## Rattus norvegicus Ltbp1, Latent-transforming growth factor beta-binding protein 1

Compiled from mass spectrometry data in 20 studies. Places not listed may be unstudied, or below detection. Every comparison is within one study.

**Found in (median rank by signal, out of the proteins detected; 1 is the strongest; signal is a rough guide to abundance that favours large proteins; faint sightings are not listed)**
bone marrow mesenchymal stromal cells	rank 450 of 7300 (1 study)
biotube graft	rank 280 of 1600 (1 study)
tendon	rank 120 of 220 (1 study)
neurointermediate lobe of pituitary	rank 1100 of 7400 (2 studies, 1100 to 1200)
cardiomyocyte-neuron co-culture	rank 760 of 2500 (1 study)
blood	rank 600 of 1400 (1 study)
spleen	rank 1300 of 2600 (1 study)
glomerulus	rank 2300 of 6200 (1 study)
cardiomyocytes	rank 2100 of 5500 (1 study)
primitive heart tube	rank 2800 of 7100 (1 study)
lung	rank 2900 of 5100 (3 studies, 1700 to 5500)
heart	rank 3300 of 6500 (2 studies, 2900 to 3800)
INS-1E cells	rank 4300 of 10000 (1 study)

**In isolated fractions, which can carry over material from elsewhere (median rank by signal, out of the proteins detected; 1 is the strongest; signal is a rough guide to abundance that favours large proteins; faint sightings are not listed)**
C6 cells, culture medium	rank 22 of 630 (1 study)
C6 cells, extracellular vesicles	rank 13 of 140 (1 study)
L6 myoblasts, membranes	rank 530 of 6200 (1 study)

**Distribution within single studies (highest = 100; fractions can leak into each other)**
fractions of INS-1E cells: cytoplasm 100, whole 33, nucleus 6, membranes 4

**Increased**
1 day of differentiation vs undifferentiated myoblasts — membrane-enriched fraction of rat L6 myoblast cell line differentiated into myotubes — 1.3-fold (n=3)
3 days of differentiation vs undifferentiated myoblasts — membrane-enriched fraction of rat L6 myoblast cell line differentiated into myotubes — 1.6-fold (n=3)
7-day myotubes vs undifferentiated myoblasts — membrane-enriched fraction of rat L6 myoblast cell line differentiated into myotubes — 1.7-fold (n=3)

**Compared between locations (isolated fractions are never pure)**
cytoplasm vs total lysate — Rattus norvegicus INS-1E cells — 2.2-fold higher (n=3)
membrane fraction vs total lysate — Rattus norvegicus INS-1E cells — 11-fold lower (n=3)
nucleus vs total lysate — Rattus norvegicus INS-1E cells — 6.1-fold lower (n=3)
tubules vs glomeruli, after ex vivo perifusion — Rattus norvegicus — 24-fold lower (n=3)

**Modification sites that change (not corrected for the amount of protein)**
S313 phosphorylation (Q00918): hyperosmotic stress vs untreated — differentiated rat L6 myotubes — 1.7-fold higher (n=3)
S317 phosphorylation (Q00918): hyperosmotic stress vs untreated — differentiated rat L6 myotubes — 1.7-fold higher (n=3)